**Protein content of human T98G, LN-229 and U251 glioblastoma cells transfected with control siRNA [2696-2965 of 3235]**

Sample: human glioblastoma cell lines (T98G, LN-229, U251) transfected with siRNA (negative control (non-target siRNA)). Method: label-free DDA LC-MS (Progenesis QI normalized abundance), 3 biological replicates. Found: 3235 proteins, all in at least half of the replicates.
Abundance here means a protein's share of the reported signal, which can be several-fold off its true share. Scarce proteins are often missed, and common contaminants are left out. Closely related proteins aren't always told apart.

2696. Procollagen C-endopeptidase enhancer 1 (PCOLCE)  7.5 ppm
2697. Transmembrane and ubiquitin-like domain-containing protein 1 (TMUB1)  7.4 ppm
2698. Prolyl 3-hydroxylase OGFOD1 (OGFOD1)  7.4 ppm
2699. Protein phosphatase 1A (PPM1A)  7.4 ppm
2700. Arginase-2, mitochondrial (ARG2)  7.4 ppm
2701. Cytochrome c oxidase assembly protein COX11, mitochondrial (COX11)  7.4 ppm
2702. Ribosome biogenesis protein NSA2 homolog (NSA2)  7.4 ppm
2703. Trimethyllysine dioxygenase, mitochondrial (TMLHE)  7.3 ppm
2704. Cullin-4A (CUL4A)  7.3 ppm
2705. Protein EFR3 homolog A (EFR3A)  7.3 ppm
2706. Conserved oligomeric Golgi complex subunit 1 (COG1)  7.3 ppm
2707. Anaphase-promoting complex subunit 4 (ANAPC4)  7.3 ppm
2708. Merlin (NF2)  7.3 ppm
2709. ATP-dependent RNA helicase DDX50 (DDX50)  7.3 ppm
2710. Vacuolar protein sorting-associated protein 33A (VPS33A)  7.3 ppm
2711. Vacuolar protein sorting-associated protein 4B (VPS4B)  7.3 ppm
2712. Guanylate-binding protein 1 (GBP1)  7.3 ppm
2713. RNA-binding protein 26 (RBM26)  7.2 ppm
2714. H/ACA ribonucleoprotein complex subunit DKC1 (DKC1)  7.2 ppm
2715. SAP30-binding protein (SAP30BP)  7.2 ppm
2716. Cohesin subunit SA-1 (STAG1)  7.2 ppm
2717. Thyroid receptor-interacting protein 11 (TRIP11)  7.2 ppm
2718. Probable ATP-dependent RNA helicase DHX37 (DHX37)  7.2 ppm
2719. HLA class II histocompatibility antigen, DRB1 beta chain (HLA-DRB1)  7.2 ppm
2720. Polypeptide N-acetylgalactosaminyltransferase 1 (GALNT1)  7.2 ppm
2721. RAB11-binding protein RELCH (RELCH)  7.2 ppm
2722. Bifunctional coenzyme A synthase (COASY)  7.1 ppm
2723. Autophagy-related protein 9A (ATG9A)  7.1 ppm
2724. Serine/threonine-protein kinase PRP4 homolog (PRP4K)  7.1 ppm
2725. Mitochondrial assembly of ribosomal large subunit protein 1 (MALSU1/RMC1)  7.1 ppm
2726. Nuclear receptor corepressor 1 (NCOR1)  7.1 ppm
2727. Protein AAR2 homolog (AAR2)  7.1 ppm
2728. Mitochondrial import inner membrane translocase subunit Tim21 (TIMM21)  7.1 ppm
2729. Rab-like protein 3 (RABL3)  7 ppm
2730. Vacuolar protein sorting-associated protein 16 homolog (VPS16)  7 ppm
2731. SH3 domain-containing kinase-binding protein 1 (SH3KBP1)  7 ppm
2732. Mitochondrial inner membrane protein OXA1L (OXA1L)  7 ppm
2733. Electron transfer flavoprotein-ubiquinone oxidoreductase, mitochondrial (ETFDH)  7 ppm
2734. Nuclear transcription factor Y subunit gamma (NFYC)  7 ppm
2735. Translation initiation factor eIF2B subunit beta (EIF2B2)  7 ppm
2736. Serine/threonine-protein phosphatase 6 regulatory subunit 3 (PPP6R3)  7 ppm
2737. Leucine-rich repeat and WD repeat-containing protein 1 (LRWD1)  6.9 ppm
2738. BAR/IMD domain-containing adapter protein 2 (BAIAP2)  6.9 ppm
2739. RNA-binding protein 45 (RBM45)  6.9 ppm
2740. Tight junction protein 2 (TJP2)  6.8 ppm
2741. Carbonic anhydrase 9 (CA9)  6.8 ppm
2742. STE20-like serine/threonine-protein kinase (SLK/STK10)  6.8 ppm
2743. GDP-mannose 4,6 dehydratase (GMDS)  6.7 ppm
2744. Nibrin (NBN)  6.7 ppm
2745. Tyrosine-protein kinase JAK1 (JAK1/SRCAP)  6.7 ppm
2746. Angio-associated migratory cell protein (AAMP)  6.6 ppm
2747. Transmembrane protein 132A (TMEM132A)  6.6 ppm
2748. Guanine nucleotide-binding protein G(o) subunit alpha (GNAO1)  6.6 ppm
2749. RNA-binding protein 5 (RBM5)  6.6 ppm
2750. Cyclin-Y-like protein 1 (CCNYL1/CCNY)  6.6 ppm
2751. Protein MAK16 homolog (MAK16)  6.6 ppm
2752. Nucleus accumbens-associated protein 1 (NACC1)  6.6 ppm
2753. Pseudouridylate synthase 7 homolog (PUS7)  6.6 ppm
2754. GA-binding protein alpha chain (GABPA)  6.6 ppm
2755. Dipeptidyl peptidase 4 (DPP4)  6.5 ppm
2756. Sister chromatid cohesion protein PDS5 homolog B (PDS5B)  6.5 ppm
2757. Methyl-CpG-binding domain protein 3 (MBD3)  6.5 ppm
2758. Calcium uptake protein 1, mitochondrial (MICU1)  6.5 ppm
2759. Protein numb homolog (NUMB)  6.5 ppm
2760. High mobility group protein HMGI-C (HMGA2)  6.5 ppm
2761. Lysine-specific demethylase 2A (KDM2A)  6.5 ppm
2762. Active breakpoint cluster region-related protein (ABR)  6.4 ppm
2763. N-terminal Xaa-Pro-Lys N-methyltransferase 1 (NTMT1)  6.4 ppm
2764. Elongation factor 1-alpha 2 (EEF1A2)  6.4 ppm
2765. Transmembrane protein 106B (TMEM106B)  6.4 ppm
2766. L-2-hydroxyglutarate dehydrogenase, mitochondrial (L2HGDH)  6.4 ppm
2767. Mitotic spindle assembly checkpoint protein MAD2A (MAD2L1)  6.4 ppm
2768. Lysophosphatidylcholine acyltransferase 2 (LPCAT2)  6.4 ppm
2769. Protein ELYS (AHCTF1)  6.4 ppm
2770. Centrosomal protein of 41 kDa (CEP41)  6.4 ppm
2771. Ribosomal protein S6 kinase alpha-3 (RPS6KA3)  6.3 ppm
2772. Histone deacetylase 3 (HDAC3)  6.3 ppm
2773. Solute carrier family 12 member 9 (SLC12A9)  6.3 ppm
2774. Small COPII coat GTPase SAR1A (SAR1A)  6.3 ppm
2775. General transcription factor IIF subunit 2 (GTF2F2)  6.3 ppm
2776. Cyclin-H (CCNH)  6.2 ppm
2777. MKI67 FHA domain-interacting nucleolar phosphoprotein (NIFK)  6.2 ppm
2778. HEAT repeat-containing protein 3 (HEATR3)  6.2 ppm
2779. Dual specificity mitogen-activated protein kinase kinase 2 (MAP2K2)  6.2 ppm
2780. RNA-binding protein 27 (RBM27)  6.2 ppm
2781. Endoplasmic reticulum metallopeptidase 1 (ERMP1)  6.2 ppm
2782. Nuclear factor 1 C-type (NFIC)  6.2 ppm
2783. CCR4-NOT transcription complex subunit 7 (CNOT7)  6.1 ppm
2784. Small ribosomal subunit protein mS26 (MRPS26)  6.1 ppm
2785. DNA primase small subunit (PRIM1)  6.1 ppm
2786. Golgi-associated PDZ and coiled-coil motif-containing protein (GOPC)  6.1 ppm
2787. Glycogen synthase kinase-3 alpha (GSK3A)  6.1 ppm
2788. Poly(A) polymerase alpha (PAPOLA/PAPOLB)  6.1 ppm
2789. TBC1 domain family member 9B (TBC1D9B)  6.1 ppm
2790. Glioma pathogenesis-related protein 1 (GLIPR1)  6.1 ppm
2791. Fibronectin type-III domain-containing protein 3A (FNDC3A)  6.1 ppm
2792. Adenylate kinase isoenzyme 5 (AK5/MYBL1/COX7C)  6.1 ppm
2793. G-patch domain and KOW motifs-containing protein (GPKOW)  6.1 ppm
2794. Unhealthy ribosome biogenesis protein 2 homolog (URB2)  6.1 ppm
2795. Pre-mRNA-splicing regulator WTAP (WTAP)  6 ppm
2796. Nuclear factor NF-kappa-B p100 subunit (NFKB2)  6 ppm
2797. Alpha-(1,6)-fucosyltransferase (FUT8)  6 ppm
2798. E3 ubiquitin-protein ligase DTX3L (DTX3L)  6 ppm
2799. Glutathione S-transferase Mu 2 (GSTM2)  6 ppm
2800. Cysteine desulfurase (NFS1)  6 ppm
2801. Stromelysin-1 (MMP3)  5.9 ppm
2802. Cadherin-6 (CDH6)  5.9 ppm
2803. Neural cell adhesion molecule L1-like protein (CHL1)  5.9 ppm
2804. Protein LSM14 homolog B (LSM14B)  5.9 ppm
2805. Alpha-1,3/1,6-mannosyltransferase ALG2 (ALG2)  5.9 ppm
2806. Collectin-12 (COLEC12)  5.9 ppm
2807. Phosducin-like protein 3 (PDCL3)  5.8 ppm
2808. Nitric oxide-associated protein 1 (NOA1)  5.8 ppm
2809. Heat shock protein beta-6 (HSPB6)  5.8 ppm
2810. Deoxyhypusine synthase (DHPS)  5.8 ppm
2811. All-trans-retinol 13,14-reductase (RETSAT)  5.8 ppm
2812. ARF GTPase-activating protein GIT1 (GIT1)  5.8 ppm
2813. Ectonucleoside triphosphate diphosphohydrolase 1 (ENTPD1)  5.8 ppm
2814. Glutathione hydrolase 7 (GGT7)  5.8 ppm
2815. Carbamoyl-phosphate synthase [ammonia], mitochondrial (CPS1)  5.8 ppm
2816. Serine/threonine-protein kinase TBK1 (TBK1)  5.7 ppm
2817. Na(+)/H(+) exchange regulatory cofactor NHE-RF1 (NHERF1)  5.7 ppm
2818. Protein MEMO1 (MEMO1)  5.7 ppm
2819. NAD-dependent protein deacetylase sirtuin-3, mitochondrial (SIRT3)  5.7 ppm
2820. CAP-Gly domain-containing linker protein 1 (CLIP1)  5.7 ppm
2821. V-type proton ATPase 116 kDa subunit a 2 (ATP6V0A2)  5.7 ppm
2822. Small ribosomal subunit protein mS40 (MRPS18B)  5.7 ppm
2823. Vacuolar protein sorting-associated protein 33B (VPS33B)  5.7 ppm
2824. RRP12-like protein (RRP12)  5.7 ppm
2825. Casein kinase I isoform delta (CSNK1D)  5.6 ppm
2826. 28 kDa heat- and acid-stable phosphoprotein (PDAP1)  5.6 ppm
2827. Rho-associated protein kinase 1 (ROCK1)  5.6 ppm
2828. BH3-interacting domain death agonist (BID)  5.6 ppm
2829. Dual specificity mitogen-activated protein kinase kinase 3 (MAP2K3)  5.6 ppm
2830. Pogo transposable element with ZNF domain (POGZ)  5.6 ppm
2831. Cytochrome c oxidase subunit 5A, mitochondrial (COX5A)  5.6 ppm
2832. Coiled-coil domain-containing protein 90B, mitochondrial (CCDC90B)  5.6 ppm
2833. Retinoblastoma-associated protein (RB1)  5.6 ppm
2834. Anaphase-promoting complex subunit 1 (ANAPC1)  5.6 ppm
2835. Mediator of RNA polymerase II transcription subunit 1 (MED1)  5.5 ppm
2836. Acyl-coenzyme A thioesterase MBLAC2 (MBLAC2)  5.5 ppm
2837. Desmoglein-2 (DSG2)  5.5 ppm
2838. UBX domain-containing protein 7 (UBXN7)  5.5 ppm
2839. Anthrax toxin receptor 1 (ANTXR1)  5.5 ppm
2840. F-box only protein 22 (FBXO22)  5.5 ppm
2841. Low-density lipoprotein receptor-related protein 10 (LRP10)  5.5 ppm
2842. Serine incorporator 1 (SERINC1)  5.5 ppm
2843. E3 ubiquitin-protein ligase NEDD4 (NEDD4)  5.5 ppm
2844. Transcription initiation factor IIB (GTF2B)  5.4 ppm
2845. UPF0598 protein C8orf82 (C8orf82)  5.4 ppm
2846. Translation initiation factor eIF2 assembly protein (CDC123)  5.4 ppm
2847. Eukaryotic translation initiation factor 4 gamma 3 (EIF4G3)  5.4 ppm
2848. Cytospin-B (SPECC1)  5.4 ppm
2849. Ubiquitin-conjugating enzyme E2 C (UBE2C)  5.4 ppm
2850. Inner nuclear membrane protein Man1 (LEMD3)  5.4 ppm
2851. pre-mRNA 3' end processing protein WDR33 (WDR33)  5.4 ppm
2852. Glycerol-3-phosphate dehydrogenase 1-like protein (GPD1L)  5.4 ppm
2853. La-related protein 4B (LARP4B)  5.4 ppm
2854. Targeting protein for Xklp2 (TPX2)  5.4 ppm
2855. Epithelial membrane protein 3 (EMP3)  5.4 ppm
2856. E3 ubiquitin-protein ligase CBL (CBL)  5.4 ppm
2857. COMM domain-containing protein 9 (COMMD9)  5.3 ppm
2858. Anoctamin-10 (ANO10)  5.3 ppm
2859. ATPase WRNIP1 (WRNIP1)  5.3 ppm
2860. Phosphoglucomutase-like protein 5 (PGM5)  5.3 ppm
2861. Ceruloplasmin (CP)  5.3 ppm
2862. Serpin B5 (SERPINB5)  5.3 ppm
2863. Monoglyceride lipase (MGLL)  5.3 ppm
2864. Sec1 family domain-containing protein 2 (SCFD2)  5.3 ppm
2865. ATP-dependent RNA helicase DHX29 (DHX29)  5.3 ppm
2866. DISP complex protein LRCH3 (LRCH3)  5.3 ppm
2867. Protein polybromo-1 (PBRM1)  5.2 ppm
2868. Calcium uptake protein 2, mitochondrial (MICU2)  5.2 ppm
2869. ER membrane protein complex subunit 10 (EMC10)  5.2 ppm
2870. WASH complex subunit 2C (WASHC2C)  5.2 ppm
2871. Glutaryl-CoA dehydrogenase, mitochondrial (GCDH)  5.2 ppm
2872. BMP-2-inducible protein kinase (BMP2K)  5.2 ppm
2873. Conserved oligomeric Golgi complex subunit 8 (COG8)  5.1 ppm
2874. Rho GTPase-activating protein 18 (ARHGAP18)  5.1 ppm
2875. Zinc finger CCCH domain-containing protein 11A (ZC3H11A)  5.1 ppm
2876. D-beta-hydroxybutyrate dehydrogenase, mitochondrial (BDH1)  5.1 ppm
2877. Porphobilinogen deaminase (HMBS)  5.1 ppm
2878. PHD finger protein 14 (PHF14)  5.1 ppm
2879. AP-1 complex subunit sigma-1A (AP1S1)  5.1 ppm
2880. Mitochondrial 10-formyltetrahydrofolate dehydrogenase (ALDH1L2)  5.1 ppm
2881. COMM domain-containing protein 4 (COMMD4)  5.1 ppm
2882. Phosphatidate cytidylyltransferase, mitochondrial (TAMM41)  5.1 ppm
2883. Peptidyl-prolyl cis-trans isomerase NIMA-interacting 1 (PIN1)  5.1 ppm
2884. HLA class I histocompatibility antigen, B alpha chain (HLA-B)  5.1 ppm
2885. Protein mono-ADP-ribosyltransferase PARP4 (PARP4)  5.1 ppm
2886. Liver carboxylesterase 1 (CES1)  5.1 ppm
2887. Protein mono-ADP-ribosyltransferase PARP9 (PARP9)  5.1 ppm
2888. Activating signal cointegrator 1 (TRIP4)  5.1 ppm
2889. Charged multivesicular body protein 5 (CHMP5)  5.1 ppm
2890. La-related protein 4 (LARP4)  5 ppm
2891. Kinetochore protein Spc25 (SPC25)  5 ppm
2892. Vacuolar protein sorting-associated protein 51 homolog (VPS51)  5 ppm
2893. Gamma-tubulin complex component 2 (TUBGCP2)  5 ppm
2894. GTP-binding protein 10 (GTPBP10)  5 ppm
2895. Ras GTPase-activating protein 1 (RASA1)  4.9 ppm
2896. Surfeit locus protein 1 (SURF1)  4.9 ppm
2897. TGF-beta-activated kinase 1 and MAP3K7-binding protein 1 (TAB1)  4.9 ppm
2898. Mannosyl-oligosaccharide 1,2-alpha-mannosidase IA (MAN1A1)  4.9 ppm
2899. Volume-regulated anion channel subunit LRRC8C (LRRC8C)  4.9 ppm
2900. mRNA export factor GLE1 (GLE1)  4.9 ppm
2901. Activating signal cointegrator 1 complex subunit 3 (ASCC3)  4.9 ppm
2902. Protein MON2 homolog (MON2)  4.9 ppm
2903. Trans-3-hydroxy-L-proline dehydratase (L3HYPDH)  4.9 ppm
2904. tRNA (34-2'-O)-methyltransferase regulator WDR6 (WDR6)  4.8 ppm
2905. Mitochondrial fission process protein 1 (MTFP1)  4.8 ppm
2906. Integrator complex subunit 5 (INTS5)  4.8 ppm
2907. p21-activated protein kinase-interacting protein 1 (PAK1IP1)  4.8 ppm
2908. LanC-like protein 2 (LANCL2)  4.8 ppm
2909. Asparaginyl-tRNA synthetase (NARS2)  4.8 ppm
2910. Histone chaperone ASF1A (ASF1A)  4.8 ppm
2911. TBC1 domain family member 15 (TBC1D15)  4.8 ppm
2912. Integrator complex subunit 13 (INTS13)  4.7 ppm
2913. Solute carrier family 25 member 32 (SLC25A32)  4.7 ppm
2914. Acetyl-coenzyme A synthetase, cytoplasmic (ACSS2)  4.7 ppm
2915. Protein 4.1 (EPB41/EPB41L1)  4.7 ppm
2916. Serine/threonine-protein kinase DCLK1 (DCLK1)  4.7 ppm
2917. Serine/threonine-protein phosphatase 4 regulatory subunit 3B (PPP4R3B)  4.6 ppm
2918. Nuclease EXOG, mitochondrial (EXOG)  4.6 ppm
2919. COMM domain-containing protein 3 (COMMD3)  4.6 ppm
2920. Glucoside xylosyltransferase 1 (GXYLT1)  4.6 ppm
2921. Sperm protein associated with the nucleus on the X chromosome B1 (SPANXB1)  4.6 ppm
2922. Midasin (MDN1)  4.6 ppm
2923. E3 ubiquitin-protein ligase RING1 (RING1)  4.6 ppm
2924. Solute carrier family 12 member 4 (SLC12A4/SLC12A6)  4.6 ppm
2925. Protein kinase C iota type (PRKCI)  4.6 ppm
2926. RNA-binding protein PNO1 (PNO1)  4.6 ppm
2927. Tapasin-related protein (TAPBPL)  4.6 ppm
2928. Syntaxin-16 (STX16)  4.5 ppm
2929. Syntaxin-18 (STX18)  4.5 ppm
2930. Actin filament-associated protein 1 (AFAP1)  4.5 ppm
2931. Guanine nucleotide-exchange factor SEC12 (PREB)  4.5 ppm
2932. Chromatin assembly factor 1 subunit A (CHAF1A)  4.5 ppm
2933. Putative nucleoside diphosphate kinase (NME2P1)  4.5 ppm
2934. Rab11 family-interacting protein 5 (RAB11FIP5)  4.5 ppm
2935. Multifunctional methyltransferase subunit TRM112-like protein (TRMT112)  4.5 ppm
2936. Protein FAM234A (FAM234A)  4.5 ppm
2937. SHC SH2 domain-binding protein 1 (SHCBP1)  4.5 ppm
2938. Rho GTPase-activating protein 35 (ARHGAP35)  4.5 ppm
2939. Hepatocyte growth factor receptor (MET)  4.4 ppm
2940. Chromatin assembly factor 1 subunit B (CHAF1B)  4.4 ppm
2941. WASH complex subunit 4 (WASHC4)  4.4 ppm
2942. SURP and G-patch domain-containing protein 2 (SUGP2)  4.4 ppm
2943. Inositol 1,4,5-trisphosphate-gated calcium channel ITPR3 (ITPR3)  4.4 ppm
2944. Cyclin-dependent kinase 13 (CDK13/CDK12)  4.4 ppm
2945. Tripartite motif-containing protein 3 (TRIM3)  4.4 ppm
2946. TELO2-interacting protein 1 homolog (TTI1)  4.3 ppm
2947. RalBP1-associated Eps domain-containing protein 1 (REPS1)  4.3 ppm
2948. Formin-like protein 3 (FMNL3)  4.3 ppm
2949. Probable arginine--tRNA ligase, mitochondrial (RARS2)  4.3 ppm
2950. Amyloid-beta precursor protein (APP)  4.3 ppm
2951. Cell division cycle protein 27 homolog (CDC27)  4.3 ppm
2952. Junctional adhesion molecule A (F11R)  4.2 ppm
2953. Interferon-induced GTP-binding protein Mx2 (MX2)  4.2 ppm
2954. Integrator complex subunit 9 (INTS9)  4.2 ppm
2955. Melanoma inhibitory activity protein 2 (MIA2)  4.2 ppm
2956. Armadillo repeat-containing protein 10 (ARMC10)  4.2 ppm
2957. Ubiquitin domain-containing protein 1 (UBTD1)  4.2 ppm
2958. Tubulin beta-2B chain (TUBB2B)  4.2 ppm
2959. GDNF family receptor alpha-1 (GFRA1)  4.2 ppm
2960. Multivesicular body subunit 12A (MVB12A)  4.2 ppm
2961. Platelet-derived growth factor receptor alpha (PDGFRA)  4.2 ppm, detected in 2 of 3
2962. SUN domain-containing protein 1 (SUN1)  4.1 ppm
2963. General transcription factor 3C polypeptide 1 (GTF3C1)  4.1 ppm
2964. Zinc finger protein RFP (TRIM27)  4.1 ppm
2965. Hyccin (HYCC1)  4.1 ppm